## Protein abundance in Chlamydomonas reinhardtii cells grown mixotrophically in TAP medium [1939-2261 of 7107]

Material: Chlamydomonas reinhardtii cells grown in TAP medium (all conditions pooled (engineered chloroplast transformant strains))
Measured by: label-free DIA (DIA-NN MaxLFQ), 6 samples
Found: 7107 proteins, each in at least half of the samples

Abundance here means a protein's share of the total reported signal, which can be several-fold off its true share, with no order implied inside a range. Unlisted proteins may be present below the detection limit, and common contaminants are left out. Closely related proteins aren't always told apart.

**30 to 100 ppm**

| gene name | name |
| --- | --- |
| ALB3.1 | Inner membrane ALBINO3-like protein 1, chloroplastic |
| CFAP300 | Cilia- and flagella-associated protein 300 |
| CHLREDRAFT_190403 | Mitochondrial cardiolipin hydrolase |
| CHLRE_01g001550v5 | Translation initiation factor IF-3 |
| CHLRE_01g004400v5 | Uncharacterized protein |
| CHLRE_01g005813v5 | Uncharacterized protein |
| CHLRE_01g017600v5 | Pyrrolo-quinoline quinone repeat domain-containing protein |
| CHLRE_01g020305v5 | Uncharacterized protein |
| CHLRE_01g025350v5 | DUF304 domain-containing protein |
| CHLRE_01g025450v5 | Dynein regulatory complex protein 9 |
| CHLRE_01g027700v5 | Haem-binding uptake Tiki superfamily ChaN domain-containing protein |
| CHLRE_01g028350v5 | Uncharacterized protein |
| CHLRE_01g028850v5 | Uncharacterized protein |
| CHLRE_01g029050v5 | CTLH domain-containing protein |
| CHLRE_01g030550v5 | UBA domain-containing protein |
| CHLRE_01g043450v5 | Uncharacterized protein |
| CHLRE_01g044400v5 | Uncharacterized protein |
| CHLRE_01g044600v5 | SMP-LTD domain-containing protein |
| CHLRE_01g049050v5 | Flagellar associated protein |
| CHLRE_01g051000v5 | Methyltransferase domain-containing protein |
| CHLRE_01g051450v5 | Histone deacetylase complex subunit SAP30 Sin3 binding domain-containing protein |
| CHLRE_01g051950v5 | Peptidase A1 domain-containing protein |
| CHLRE_02g074950v5 | PhoD-like phosphatase domain-containing protein |
| CHLRE_02g075100v5 | Uncharacterized protein |
| CHLRE_02g078226v5 | SAM domain-containing protein |
| CHLRE_02g081400v5 | Branched-chain-amino-acid aminotransferase |
| CHLRE_02g081450v5 | Large ribosomal subunit protein bL25 beta domain-containing protein |
| CHLRE_02g090400v5 | Uncharacterized protein |
| CHLRE_02g090600v5 | Uncharacterized protein |
| CHLRE_02g092050v5 | Mitochondrial carrier protein |
| CHLRE_02g092550v5 | STI1 domain-containing protein |
| CHLRE_02g093750v5 | Thioredoxin domain-containing protein |
| CHLRE_02g094300v5 | Electron transfer flavoprotein-ubiquinone oxidoreductase |
| CHLRE_02g095650v5 | FAD-binding domain-containing protein |
| CHLRE_02g096200v5 | Protein MEMO1 |
| CHLRE_02g097950v5 | Uncharacterized protein |
| CHLRE_02g100200v5 | Mitochondrial NADH:ubiquinone oxidoreductase 19 kDa subunit |
| CHLRE_02g103350v5 | Amidase domain-containing protein |
| CHLRE_02g106750v5 | Small ribosomal subunit protein uS9c |
| CHLRE_02g108450v5 | Uncharacterized protein |
| CHLRE_02g112150v5 | Phospholipase B-like |
| CHLRE_02g113950v5 | Uncharacterized protein |
| CHLRE_02g119000v5 | Uncharacterized protein |
| CHLRE_02g119550v5 | Uncharacterized protein |
| CHLRE_02g119900v5 | Peptidase C1A papain C-terminal domain-containing protein |
| CHLRE_02g141100v5 | Uncharacterized protein |
| CHLRE_02g141250v5 | protein-serine/threonine phosphatase |
| CHLRE_02g142266v5 | CYP97A5 |
| CHLRE_02g142352v5 | Aminoacyl-transfer RNA synthetases class-II family profile domain-containing protein |
| CHLRE_02g146050v5 | Acetyl-CoA C-acetyltransferase |
| CHLRE_02g147100v5 | Uncharacterized protein |
| CHLRE_03g144204v5 | Glycolipid transfer protein domain-containing protein |
| CHLRE_03g144564v5 | Peptidase M11 gametolysin domain-containing protein |
| CHLRE_03g145887v5 | Sec-independent protein translocase protein TatC |
| CHLRE_03g149851v5 | Uncharacterized protein |
| CHLRE_03g150200v5 | Uncharacterized protein |
| CHLRE_03g152450v5 | FHA domain-containing protein |
| CHLRE_03g154950v5 | Uncharacterized protein |
| CHLRE_03g155051v5 | sphinganine-1-phosphate aldolase |
| CHLRE_03g155250v5 | Fungal lipase-like domain-containing protein |
| CHLRE_03g156100v5 | SART-1 family protein |
| CHLRE_03g164000v5 | Photosystem II 10 kDa polypeptide, chloroplastic |
| CHLRE_03g164600v5 | Plasma membrane ATPase |
| CHLRE_03g169650v5 | UBA domain-containing protein |
| CHLRE_03g173600v5 | Ubiquitin-like domain-containing protein |
| CHLRE_03g175750v5 | JmjC domain-containing protein |
| CHLRE_03g180200v5 | Uncharacterized protein |
| CHLRE_03g180650v5 | PDZ domain-containing protein |
| CHLRE_03g185200v5 | Calcineurin-like phosphoesterase domain-containing protein |
| CHLRE_03g187200v5 | Dynein light chain |
| CHLRE_03g188650v5 | Plastid lipid-associated protein/fibrillin conserved domain-containing protein |
| CHLRE_03g190100v5 | Eukaryotic translation initiation factor 3 subunit B |
| CHLRE_03g196450v5 | Plus3 domain-containing protein |
| CHLRE_03g196550v5 | ABM domain-containing protein |
| CHLRE_03g197000v5 | Ribosome production factor 2 homolog |
| CHLRE_03g199150v5 | NAD(P)-binding domain-containing protein |
| CHLRE_03g200207v5 | Uncharacterized protein |
| CHLRE_03g203750v5 | Conserved oligomeric Golgi complex subunit 3 |
| CHLRE_03g206850v5 | Uncharacterized protein |
| CHLRE_03g207825v5 | eIF-2B GDP-GTP exchange factor subunit gamma |
| CHLRE_03g210961v5 | Uncharacterized protein |
| CHLRE_03g211409v5 | Pentacotripeptide-repeat region of PRORP domain-containing protein |
| CHLRE_03g213649v5 | Helicase C-terminal domain-containing protein |
| CHLRE_04g216100v5 | Lactoylglutathione lyase |
| CHLRE_04g218700v5 | S1-like domain-containing protein |
| CHLRE_04g219250v5 | Osm-6-like protein |
| CHLRE_04g223800v5 | 4a-hydroxytetrahydrobiopterin dehydratase |
| CHLRE_04g224750v5 | Uncharacterized protein |
| CHLRE_04g228925v5 | Uncharacterized protein |
| CHLRE_04g229350v5 | [phosphatase 2A protein]-leucine-carboxy methyltransferase |
| CHLRE_04g232402v5 | Uncharacterized protein |
| CHLRE_05g232200v5 | NADH:ubiquinone reductase (non-electrogenic) |
| CHLRE_05g232950v5 | Micro-fibrillar-associated protein 1 C-terminal domain-containing protein |
| CHLRE_05g234659v5 | Large ribosomal subunit protein uL30m |
| CHLRE_05g236050v5 | GRIP domain-containing protein |
| CHLRE_05g243550v5 | Uncharacterized protein |
| CHLRE_05g245550v5 | 1-phosphatidylinositol 4-kinase |
| CHLRE_05g248100v5 | Uncharacterized protein |
| CHLRE_06g251400v5 | Uncharacterized protein |
| CHLRE_06g254800v5 | RRM domain-containing protein |
| CHLRE_06g260350v5 | J domain-containing protein |
| CHLRE_06g260950v5 | Uncharacterized protein |
| CHLRE_06g261500v5 | GST N-terminal domain-containing protein |
| CHLRE_06g262250v5 | Uncharacterized protein |
| CHLRE_06g264350v5 | Uncharacterized protein |
| CHLRE_06g267300v5 | MalT-like TPR region domain-containing protein |
| CHLRE_06g277050v5 | Protein SDA1 |
| CHLRE_06g278116v5 | Cytidyltransferase-like domain-containing protein |
| CHLRE_06g278142v5 | Uncharacterized protein |
| CHLRE_06g278165v5 | Peptidase M11 gametolysin domain-containing protein |
| CHLRE_06g278167v5 | Uncharacterized protein |
| CHLRE_06g278175v5 | Uncharacterized protein |
| CHLRE_06g279250v5 | WIBG Mago-binding domain-containing protein |
| CHLRE_06g282200v5 | Uncharacterized protein |
| CHLRE_06g283850v5 | Flagellar associated protein |
| CHLRE_06g288350v5 | Transcription initiation factor IIF subunit alpha |
| CHLRE_06g291150v5 | RNA helicase |
| CHLRE_06g291600v5 | Ethanolamine kinase |
| CHLRE_06g295450v5 | Uncharacterized protein |
| CHLRE_06g295500v5 | SGNH hydrolase-type esterase domain-containing protein |
| CHLRE_06g295700v5 | DNA replication licensing factor MCM3 |
| CHLRE_06g296600v5 | Lumazine-binding domain-containing protein |
| CHLRE_06g305600v5 | Alcohol dehydrogenase-like N-terminal domain-containing protein |
| CHLRE_06g309550v5 | Nucleotide-diphospho-sugar transferase domain-containing protein |
| CHLRE_06g311450v5 | Uncharacterized protein |
| CHLRE_06g311600v5 | riboflavin kinase |
| CHLRE_06g311700v5 | Cilia- and flagella-associated protein 157 |
| CHLRE_07g313143v5 | Uncharacterized protein |
| CHLRE_07g313500v5 | Nucleoporin Nup159/Nup146 N-terminal domain-containing protein |
| CHLRE_07g315350v5 | Rab-GAP TBC domain-containing protein |
| CHLRE_07g315900v5 | GOLD domain-containing protein |
| CHLRE_07g321250v5 | Flagellar associated protein |
| CHLRE_07g321400v5 | Uncharacterized protein |
| CHLRE_07g322000v5 | Aminotransferase class V domain-containing protein |
| CHLRE_07g322950v5 | Uncharacterized protein |
| CHLRE_07g325728v5 | VOC domain-containing protein |
| CHLRE_07g349200v5 | Uncharacterized protein |
| CHLRE_07g351750v5 | rRNA processing protein EBP2 |
| CHLRE_07g353230v5 | ADP-ribosylhydrolase ARH3 |
| CHLRE_08g364250v5 | Repressor of RNA polymerase III transcription |
| CHLRE_08g366150v5 | Uncharacterized protein |
| CHLRE_08g369400v5 | Uncharacterized protein |
| CHLRE_08g375900v5 | Eukaryotic translation initiation factor 2A |
| CHLRE_08g377100v5 | adenylate kinase |
| CHLRE_08g383450v5 | FIST domain-containing protein |
| CHLRE_08g383650v5 | Nuclear pore complex protein Nup85 |
| CHLRE_08g384150v5 | Uncharacterized protein |
| CHLRE_08g384750v5 | Alpha-amylase |
| CHLRE_09g386732v5 | Glycosyl transferase family 1 domain-containing protein |
| CHLRE_09g386735v5 | Acetyltransferase component of pyruvate dehydrogenase complex |
| CHLRE_09g388282v5 | Small ribosomal subunit protein bS18c |
| CHLRE_09g389450v5 | RING-type E3 ubiquitin transferase |
| CHLRE_09g391949v5 | Splicing factor U2af large subunit |
| CHLRE_09g392692v5 | Uncharacterized protein |
| CHLRE_09g392766v5 | Uncharacterized protein |
| CHLRE_09g393551v5 | WW domain-containing protein |
| CHLRE_09g396450v5 | Acid phosphatase |
| CHLRE_09g398215v5 | Translation initiation factor 3 C-terminal domain-containing protein |
| CHLRE_09g402750v5 | Conserved oligomeric Golgi complex subunit 2 |
| CHLRE_09g405500v5 | Uncharacterized protein |
| CHLRE_09g407250v5 | Uncharacterized protein |
| CHLRE_09g408200v5 | Uncharacterized protein |
| CHLRE_09g413650v5 | Uncharacterized protein |
| CHLRE_09g413750v5 | 4-aminobutyrate aminotransferase |
| CHLRE_09g415600v5 | CBM20 domain-containing protein |
| CHLRE_09g416800v5 | Uncharacterized protein |
| CHLRE_10g417700v5 | Uncharacterized protein |
| CHLRE_10g420150v5 | RAP domain-containing protein |
| CHLRE_10g420750v5 | Ribosomal protein eL8/eL30/eS12/Gadd45 domain-containing protein |
| CHLRE_10g421600v5 | threonine--tRNA ligase |
| CHLRE_10g422150v5 | Lysosomal Pro-X carboxypeptidase |
| CHLRE_10g423650v5 | Large ribosomal subunit protein uL11c |
| CHLRE_10g429150v5 | Anthranilate phosphoribosyltransferase |
| CHLRE_10g430850v5 | TFIIS N-terminal domain-containing protein |
| CHLRE_10g435850v5 | Ketopantoate reductase N-terminal domain-containing protein |
| CHLRE_10g436950v5 | TLDc domain-containing protein |
| CHLRE_10g437450v5 | Heterogeneous nuclear ribonucleoprotein Q acidic domain-containing protein |
| CHLRE_10g439250v5 | Uncharacterized protein |
| CHLRE_10g440900v5 | Ribosomal RNA-processing protein 43 |
| CHLRE_10g444450v5 | WW domain-containing protein |
| CHLRE_10g446350v5 | PsbP C-terminal domain-containing protein |
| CHLRE_10g450450v5 | Flagellar associated protein |
| CHLRE_10g455000v5 | Protein kinase domain-containing protein |
| CHLRE_10g456150v5 | AB hydrolase-1 domain-containing protein |
| CHLRE_10g459500v5 | Nucleolar GTP-binding protein 1 |
| CHLRE_10g466250v5 | Small-subunit processome Utp21 domain-containing protein |
| CHLRE_10g466450v5 | RRM domain-containing protein |
| CHLRE_10g466700v5 | Uncharacterized protein |
| CHLRE_11g467610v5 | GB1/RHD3-type G domain-containing protein |
| CHLRE_11g467712v5 | CBM20 domain-containing protein |
| CHLRE_11g467745v5 | Gamma-tubulin complex component |
| CHLRE_11g467769v5 | Uncharacterized protein |
| CHLRE_11g467785v5 | Histone deacetylase domain-containing protein |
| CHLRE_11g468500v5 | Purple acid phosphatase |
| CHLRE_11g475050v5 | Uncharacterized protein |
| CHLRE_11g475400v5 | MPN domain-containing protein |
| CHLRE_11g475750v5 | Haem-binding uptake Tiki superfamily ChaN domain-containing protein |
| CHLRE_11g478700v5 | peptidylprolyl isomerase |
| CHLRE_12g483650v5 | Protein kinase domain-containing protein |
| CHLRE_12g484200v5 | Uncharacterized protein |
| CHLRE_12g485550v5 | hydroxymethylglutaryl-CoA lyase |
| CHLRE_12g491500v5 | NEDD8-activating enzyme E1 catalytic subunit |
| CHLRE_12g493150v5 | Vitamin K epoxide reductase domain-containing protein |
| CHLRE_12g496450v5 | S1 motif domain-containing protein |
| CHLRE_12g497350v5 | Uncharacterized protein |
| CHLRE_12g498450v5 | RCC1-like domain-containing protein |
| CHLRE_12g502250v5 | Plastid lipid-associated protein/fibrillin conserved domain-containing protein |
| CHLRE_12g503500v5 | Golgi apparatus protein 1 |
| CHLRE_12g503550v5 | 2-C-methyl-D-erythritol 2,4-cyclodiphosphate synthase |
| CHLRE_12g503650v5 | Methyltransferase type 11 domain-containing protein |
| CHLRE_12g503950v5 | CRAL-TRIO domain-containing protein |
| CHLRE_12g510300v5 | UBC core domain-containing protein |
| CHLRE_12g510450v5 | 40S ribosomal protein S28 |
| CHLRE_12g510950v5 | Uncharacterized protein |
| CHLRE_12g511850v5 | Protein kinase domain-containing protein |
| CHLRE_12g513600v5 | Protein SGT1 homolog |
| CHLRE_12g517500v5 | Golgin-84 |
| CHLRE_12g521650v5 | Serine aminopeptidase S33 domain-containing protein |
| CHLRE_12g522800v5 | Uncharacterized protein |
| CHLRE_12g523300v5 | Dolichyl-diphosphooligosaccharide--protein glycosyltransferase subunit 1 |
| CHLRE_12g524100v5 | MIF4G domain-containing protein |
| CHLRE_12g525150v5 | Uncharacterized protein |
| CHLRE_12g525700v5 | Holocytochrome c-type synthase |
| CHLRE_12g533050v5 | CP-type G domain-containing protein |
| CHLRE_12g540450v5 | Uncharacterized protein |
| CHLRE_12g541777v5 | SET domain-containing protein |
| CHLRE_12g541800v5 | Prolyl endopeptidase |
| CHLRE_12g549050v5 | Strictosidine synthase conserved region domain-containing protein |
| CHLRE_12g558400v5 | Queuine tRNA-ribosyltransferase catalytic subunit 1 |
| CHLRE_12g558650v5 | eIF-2B GDP-GTP exchange factor subunit delta |
| CHLRE_12g560450v5 | Methyl-accepting transducer domain-containing protein |
| CHLRE_13g565750v5 | Tr-type G domain-containing protein |
| CHLRE_13g566150v5 | rRNA methyltransferase 1, mitochondrial |
| CHLRE_13g567600v5 | Uncharacterized protein |
| CHLRE_13g569600v5 | ABM domain-containing protein |
| CHLRE_13g573800v5 | Uridine kinase |
| CHLRE_13g578900v5 | Haloacid dehalogenase-like hydrolase |
| CHLRE_13g579734v5 | Mannosyl-oligosaccharide glucosidase |
| CHLRE_13g585900v5 | Peptidase M1 leukotriene A4 hydrolase/aminopeptidase C-terminal domain-containing protein |
| CHLRE_13g586050v5 | Thioredoxin domain-containing protein |
| CHLRE_13g589700v5 | Uncharacterized protein |
| CHLRE_13g590300v5 | CYTH domain-containing protein |
| CHLRE_13g592400v5 | Coilin |
| CHLRE_13g592500v5 | FAD synthase |
| CHLRE_13g606050v5 | Tyrosine--tRNA ligase |
| CHLRE_13g606850v5 | Uncharacterized protein |
| CHLRE_13g607050v5 | Sulfurtransferase |
| CHLRE_13g607450v5 | Dihydroxyacetone kinase |
| CHLRE_14g611950v5 | Uncharacterized protein |
| CHLRE_14g625750v5 | Uncharacterized protein |
| CHLRE_14g628702v5 | Proteasome activator Blm10 mid region domain-containing protein |
| CHLRE_14g629550v5 | THUMP domain-containing protein |
| CHLRE_15g636896v5 | DUS-like FMN-binding domain-containing protein |
| CHLRE_16g648850v5 | Uncharacterized protein |
| CHLRE_16g654250v5 | Globin family profile domain-containing protein |
| CHLRE_16g656300v5 | Dihydrodipicolinate reductase N-terminal domain-containing protein |
| CHLRE_16g657350v5 | Uncharacterized protein |
| CHLRE_16g657550v5 | Vacuolar import/degradation Vid27 C-terminal domain-containing protein |
| CHLRE_16g658450v5 | GTPase Der |
| CHLRE_16g659400v5 | non-specific serine/threonine protein kinase |
| CHLRE_16g661700v5 | DUF3456 domain-containing protein |
| CHLRE_16g665550v5 | Cyclin-D1-binding protein 1-like N-terminal domain-containing protein |
| CHLRE_16g666301v5 | 40S ribosomal protein S30 |
| CHLRE_16g666334v5 | galactinol--sucrose galactosyltransferase |
| CHLRE_16g671000v5 | FAD/NAD(P)-binding domain-containing protein |
| CHLRE_16g672050v5 | NAD(P)-binding domain-containing protein |
| CHLRE_16g673700v5 | Bms1-type G domain-containing protein |
| CHLRE_16g675450v5 | Short-chain dehydrogenase/reductase |
| CHLRE_16g677900v5 | Uncharacterized protein |
| CHLRE_16g681850v5 | Uridine kinase |
| CHLRE_16g682900v5 | ATP-dependent Clp protease proteolytic subunit |
| CHLRE_16g684700v5 | Uncharacterized protein |
| CHLRE_16g684950v5 | Uncharacterized protein |
| CHLRE_16g685217v5 | Nucleoporin p58/p45 |
| CHLRE_16g685350v5 | Uncharacterized protein |
| CHLRE_16g686900v5 | DUF1754-domain-containing protein |
| CHLRE_16g687518v5 | eIF-2B GDP-GTP exchange factor subunit alpha |
| CHLRE_16g688190v5 | Importin N-terminal domain-containing protein |
| CHLRE_16g688450v5 | Flagellar associated protein |
| CHLRE_16g688750v5 | RED-like N-terminal domain-containing protein |
| CHLRE_16g689700v5 | D-isomer specific 2-hydroxyacid dehydrogenase NAD-binding domain-containing protein |
| CHLRE_16g690000v5 | Hydroxyproline O-arabinosyltransferase-like domain-containing protein |
| CHLRE_16g692650v5 | Peptidase S9 prolyl oligopeptidase catalytic domain-containing protein |
| CHLRE_17g702900v5 | GPR1/FUN34/yaaH family protein |
| CHLRE_17g705700v5 | PUA domain-containing protein |
| CHLRE_17g708750v5 | Uncharacterized protein |
| CHLRE_17g712600v5 | Protein kinase domain-containing protein |
| CHLRE_17g714900v5 | Uncharacterized protein |
| CHLRE_17g717100v5 | Protein kinase domain-containing protein |
| CHLRE_17g717150v5 | DUF4201 domain-containing protein |
| CHLRE_17g720350v5 | Uncharacterized protein |
| CHLRE_17g722800v5 | Uncharacterized protein |
| CHLRE_17g724800v5 | Uncharacterized protein |
| CHLRE_17g727350v5 | Large ribosomal subunit protein uL23c |
| CHLRE_17g728200v5 | Vps72/YL1 C-terminal domain-containing protein |
| CHLRE_17g730700v5 | NADP-dependent oxidoreductase domain-containing protein |
| CHLRE_17g731350v5 | Uncharacterized protein |
| CHLRE_17g731750v5 | Cytochrome P450 |
| CHLRE_17g732350v5 | Galactose oxidase-like Early set domain-containing protein |
| CHLRE_17g734000v5 | Nuclear speckle splicing regulatory protein 1 N-terminal domain-containing protein |
| CHLRE_17g734400v5 | Cullin family profile domain-containing protein |
| CHLRE_17g740750v5 | Uncharacterized protein |
| CHLRE_17g742300v5 | glutathione transferase |
| CHLRE_17g745147v5 | Uncharacterized protein |
| CHLRE_17g746547v5 | BZIP domain-containing protein |
| COQ5 | 2-methoxy-6-polyprenyl-1,4-benzoquinol methylase, mitochondrial |
| CP12 | Calvin cycle protein CP12, chloroplastic |
| CSL | CSL protein |
| DAW1 | Dynein assembly factor with WD repeat domains 1 |
| DLA3p | Dihydrolipoamide acetyltransferase component of pyruvate dehydrogenase complex |
| DRC10 | Dynein regulatory complex protein 10 |
| EZY12 | UDP-glucose 6-dehydrogenase |
| HEP2 | HSP70 escort protein |
| hydA2 | Fe-only hydrogenase |
| HydG | Fe-hydrogenase assembly protein |
| LC1 | Dynein axonemal light chain 1 |
| OCP3 | Ocp3 |
| PAM | Peptidylglycine alpha-amidating monooxygenase |
| PDAT1 | Phospholipid:diacylglycerol transferase |
| pf13 | Protein kintoun |
| RNJ1 | Chloroplast RNase J variant 1 |
| TCTEX2B | Inner arm dynein light chain |
| VLE | Subtilase-like serine protease |